## Protein content of human embryoid bodies derived from H9 embryonic stem cells [1-272 of 9003]

Embryoid bodies are aggregates of pluripotent stem cells that differentiate spontaneously into a mixture of early lineages. H9 cells were aggregated in suspension for three days, then plated on gelatin and grown for six more days in serum-containing medium before whole-cell lysis.

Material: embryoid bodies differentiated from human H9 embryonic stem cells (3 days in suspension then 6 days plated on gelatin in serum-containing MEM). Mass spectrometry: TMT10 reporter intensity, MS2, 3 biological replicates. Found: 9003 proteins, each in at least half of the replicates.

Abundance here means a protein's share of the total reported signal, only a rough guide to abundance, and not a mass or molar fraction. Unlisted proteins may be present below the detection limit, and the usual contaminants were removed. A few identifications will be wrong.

| rank | gene name | share (%) |
| --- | --- | --- |
| 1 | ACTB | 0.44 |
| 2 | MYH9 | 0.35 |
| 3 | GAPDH | 0.32 |
| 4 | H2BC5/H2BC9/H2BC18 | 0.3 |
| 5 | PRKDC | 0.3 |
| 6 | DYNC1H1 | 0.29 |
| 7 | FLNA | 0.29 |
| 8 | AHNAK | 0.29 |
| 9 | FLNC | 0.24 |
| 10 | HSP90AB1 | 0.23 |
| 11 | PLEC | 0.22 |
| 12 | TUBA1A/TUBA3D/TUBA3C | 0.22 |
| 13 | VCL | 0.21 |
| 14 | HNRNPA2B1 | 0.2 |
| 15 | TUBB4B | 0.2 |
| 16 | MYH10 | 0.2 |
| 17 | FLNB | 0.2 |
| 18 | EEF2 | 0.2 |
| 19 | MACF1 | 0.19 |
| 20 | ENO1 | 0.19 |
| 21 | SPTAN1 | 0.19 |
| 22 | FASN | 0.18 |
| 23 | NCL | 0.18 |
| 24 | VIM | 0.18 |
| 25 | H4C1 | 0.18 |
| 26 | HSPA8 | 0.17 |
| 27 | SPTBN1 | 0.17 |
| 28 | HNRNPU | 0.16 |
| 29 | MAP1B | 0.16 |
| 30 | RANBP2 | 0.16 |
| 31 | HNRNPM | 0.16 |
| 32 | KRT8 | 0.16 |
| 33 | EEF1A1/EEF1A1P5 | 0.15 |
| 34 | AKAP12 | 0.15 |
| 35 | FBN2 | 0.15 |
| 36 | TLN1 | 0.15 |
| 37 | NUMA1 | 0.14 |
| 38 | PARP1 | 0.14 |
| 39 | NASP | 0.14 |
| 40 | HSP90B1 | 0.14 |
| 41 | HSPD1 | 0.14 |
| 42 | PGK1 | 0.13 |
| 43 | VCP | 0.13 |
| 44 | PKM | 0.13 |
| 45 | UBA1 | 0.13 |
| 46 | SNRNP200 | 0.13 |
| 47 | TPR | 0.13 |
| 48 | LMNB1 | 0.12 |
| 49 | HSP90AA1 | 0.12 |
| 50 | DSP | 0.12 |
| 51 | GSTP1 | 0.12 |
| 52 | ACTN4 | 0.12 |
| 53 | CALD1 | 0.12 |
| 54 | PPIA | 0.12 |
| 55 | YWHAE | 0.12 |
| 56 | SFPQ | 0.12 |
| 57 | SYNE2 | 0.12 |
| 58 | SMC1A | 0.12 |
| 59 | NPM1 | 0.12 |
| 60 | LDHA | 0.12 |
| 61 | KRT18 | 0.11 |
| 62 | ILF3 | 0.11 |
| 63 | LDHB | 0.11 |
| 64 | LRPPRC | 0.11 |
| 65 | FN1 | 0.11 |
| 66 | CLTC | 0.11 |
| 67 | NES | 0.11 |
| 68 | MDN1 | 0.11 |
| 69 | GCN1 | 0.11 |
| 70 | ATP5F1A | 0.11 |
| 71 | HSPA9 | 0.11 |
| 72 | XRCC5 | 0.11 |
| 73 | PRPF8 | 0.11 |
| 74 | HSPA4 | 0.11 |
| 75 | IGF2BP1 | 0.11 |
| 76 | HUWE1 | 0.11 |
| 77 | HSPA5 | 0.11 |
| 78 | TOP2B | 0.1 |
| 79 | STIP1 | 0.1 |
| 80 | PDIA3 | 0.1 |
| 81 | TCOF1 | 0.1 |
| 82 | CCT8 | 0.1 |
| 83 | MKI67 | 0.1 |
| 84 | TRIM28 | 0.1 |
| 85 | SMC3 | 0.1 |
| 86 | H1-5 | 0.1 |
| 87 | DHX9 | 0.1 |
| 88 | RRBP1 | 0.097 |
| 89 | XRCC6 | 0.097 |
| 90 | CHD4 | 0.097 |
| 91 | NONO | 0.096 |
| 92 | EPRS1 | 0.096 |
| 93 | MAP4 | 0.095 |
| 94 | SSB | 0.095 |
| 95 | DST | 0.094 |
| 96 | UBR4 | 0.093 |
| 97 | LAMA1 | 0.093 |
| 98 | ALDOA | 0.092 |
| 99 | GTF2I | 0.091 |
| 100 | DPYSL2 | 0.091 |
| 101 | TPM1 | 0.09 |
| 102 | EIF3A | 0.09 |
| 103 | CKAP5 | 0.09 |
| 104 | TKT | 0.089 |
| 105 | TPI1 | 0.089 |
| 106 | KTN1 | 0.088 |
| 107 | LARS1 | 0.088 |
| 108 | HNRNPK | 0.087 |
| 109 | DPYSL3 | 0.087 |
| 110 | HNRNPL | 0.087 |
| 111 | TAGLN | 0.085 |
| 112 | PDIA4 | 0.084 |
| 113 | HMGB2 | 0.084 |
| 114 | CCT5 | 0.083 |
| 115 | EIF4A1 | 0.082 |
| 116 | SMARCA5 | 0.082 |
| 117 | MATR3 | 0.082 |
| 118 | SMARCC1 | 0.081 |
| 119 | HSPG2 | 0.081 |
| 120 | MSN | 0.081 |
| 121 | RPS27A | 0.08 |
| 122 | SF3B1 | 0.079 |
| 123 | AARS1 | 0.079 |
| 124 | PGAM1 | 0.079 |
| 125 | KIF5B | 0.078 |
| 126 | IGF2R | 0.078 |
| 127 | PRDX1 | 0.078 |
| 128 | HNRNPA3 | 0.078 |
| 129 | HNRNPA1/HNRNPA1L2/HNRNPA1L3 | 0.077 |
| 130 | SUPT16H | 0.077 |
| 131 | MCM3 | 0.077 |
| 132 | GDI2 | 0.077 |
| 133 | PABPC1 | 0.077 |
| 134 | DDX5 | 0.077 |
| 135 | CFL1 | 0.077 |
| 136 | HNRNPC | 0.076 |
| 137 | KHSRP | 0.076 |
| 138 | ACTA2 | 0.076 |
| 139 | FSCN1 | 0.076 |
| 140 | MTHFD1 | 0.076 |
| 141 | SMC2 | 0.076 |
| 142 | CAND1 | 0.075 |
| 143 | CAD | 0.075 |
| 144 | RPL3 | 0.075 |
| 145 | AGRN | 0.074 |
| 146 | CRABP1 | 0.074 |
| 147 | HYOU1 | 0.074 |
| 148 | SMARCA4 | 0.074 |
| 149 | SERPINB9 | 0.074 |
| 150 | ATP1A1 | 0.073 |
| 151 | EIF4G1 | 0.073 |
| 152 | IPO5 | 0.073 |
| 153 | H2AC25/H2AC7/H2AC4 | 0.072 |
| 154 | ALDH7A1 | 0.072 |
| 155 | TNC | 0.072 |
| 156 | HNRNPR | 0.072 |
| 157 | DDB1 | 0.072 |
| 158 | LMNB2 | 0.071 |
| 159 | CSE1L | 0.071 |
| 160 | HDLBP | 0.071 |
| 161 | PTBP1 | 0.071 |
| 162 | IQGAP1 | 0.071 |
| 163 | COPA | 0.071 |
| 164 | LAMC1 | 0.071 |
| 165 | LRP1 | 0.07 |
| 166 | PSIP1 | 0.07 |
| 167 | ACIN1 | 0.07 |
| 168 | SF3B3 | 0.07 |
| 169 | SMCHD1 | 0.07 |
| 170 | AASS | 0.069 |
| 171 | CAP1 | 0.069 |
| 172 | ACACA | 0.069 |
| 173 | PHGDH | 0.068 |
| 174 | H2AX | 0.068 |
| 175 | ANXA5 | 0.068 |
| 176 | ANXA6 | 0.068 |
| 177 | TOP1 | 0.068 |
| 178 | IGF2BP3 | 0.068 |
| 179 | TJP1 | 0.068 |
| 180 | TP53BP1 | 0.067 |
| 181 | CCT2 | 0.067 |
| 182 | RPLP2 | 0.067 |
| 183 | YWHAZ | 0.067 |
| 184 | ACLY | 0.067 |
| 185 | SMC4 | 0.067 |
| 186 | MSH2 | 0.067 |
| 187 | AHCY | 0.067 |
| 188 | PCBP1 | 0.067 |
| 189 | ATIC | 0.066 |
| 190 | ANXA2/ANXA2P2 | 0.066 |
| 191 | SEPTIN9 | 0.066 |
| 192 | COL12A1 | 0.066 |
| 193 | ZNF638 | 0.066 |
| 194 | P4HB | 0.066 |
| 195 | CTNNA1 | 0.066 |
| 196 | TOP2A | 0.066 |
| 197 | ADAR | 0.065 |
| 198 | RPN1 | 0.065 |
| 199 | DARS1 | 0.065 |
| 200 | PDCD11 | 0.065 |
| 201 | MARCKS | 0.065 |
| 202 | HNRNPA0 | 0.065 |
| 203 | ATP5F1B | 0.065 |
| 204 | MCM5 | 0.064 |
| 205 | RPL4 | 0.064 |
| 206 | GANAB | 0.064 |
| 207 | NME2/NME2P1 | 0.063 |
| 208 | SND1 | 0.063 |
| 209 | MYOF | 0.063 |
| 210 | PLS3 | 0.063 |
| 211 | LAMB1 | 0.063 |
| 212 | HMGB1/HMGB1P1 | 0.062 |
| 213 | MSH6 | 0.062 |
| 214 | DDX17 | 0.062 |
| 215 | MCM2 | 0.062 |
| 216 | FERMT2 | 0.062 |
| 217 | MCM6 | 0.062 |
| 218 | RIF1 | 0.062 |
| 219 | IARS1 | 0.062 |
| 220 | CALR | 0.062 |
| 221 | FKBP4 | 0.062 |
| 222 | CCT6A | 0.062 |
| 223 | CENPF | 0.062 |
| 224 | GOLGB1 | 0.062 |
| 225 | LTA4H | 0.061 |
| 226 | SAFB | 0.061 |
| 227 | TLN2 | 0.061 |
| 228 | UBTF | 0.061 |
| 229 | DNMT1 | 0.061 |
| 230 | PDS5A | 0.061 |
| 231 | IMMT | 0.061 |
| 232 | PRRC2C | 0.061 |
| 233 | DBN1 | 0.061 |
| 234 | RAD50 | 0.061 |
| 235 | SRRM2 | 0.06 |
| 236 | PA2G4 | 0.06 |
| 237 | HNRNPH1 | 0.06 |
| 238 | NAA15 | 0.06 |
| 239 | RBMX | 0.06 |
| 240 | UGP2 | 0.06 |
| 241 | IDH1 | 0.06 |
| 242 | FUBP1 | 0.06 |
| 243 | UTRN | 0.059 |
| 244 | TCP1 | 0.059 |
| 245 | PRDX2 | 0.059 |
| 246 | ATP2A2 | 0.059 |
| 247 | PSMD2 | 0.059 |
| 248 | KPNB1 | 0.059 |
| 249 | DPYSL5 | 0.058 |
| 250 | SF3B2 | 0.058 |
| 251 | MCM4 | 0.058 |
| 252 | DDX46 | 0.058 |
| 253 | EEA1 | 0.057 |
| 254 | XPO1 | 0.057 |
| 255 | ANXA1 | 0.057 |
| 256 | PCNA | 0.057 |
| 257 | RPS2 | 0.057 |
| 258 | DHX15 | 0.056 |
| 259 | CKB | 0.056 |
| 260 | DDX1 | 0.056 |
| 261 | PRDX6 | 0.056 |
| 262 | EPB41L2 | 0.056 |
| 263 | WDR1 | 0.056 |
| 264 | CCAR2 | 0.056 |
| 265 | SERPINH1 | 0.056 |
| 266 | CCT3 | 0.056 |
| 267 | CANX | 0.056 |
| 268 | H3-3A/H3-5 | 0.056 |
| 269 | HSPH1 | 0.056 |
| 270 | GPC4 | 0.056 |
| 271 | CNOT1 | 0.056 |
| 272 | VDAC1 | 0.056 |

Keratin 8, desmoplakin, fibrillin-2, AKAP12 and MAP1B rank high next to the general cytoskeleton, consistent with a mix of epithelial, mesenchymal and neural-like cells. Because embryoid bodies are heterogeneous, the list averages over several cell types.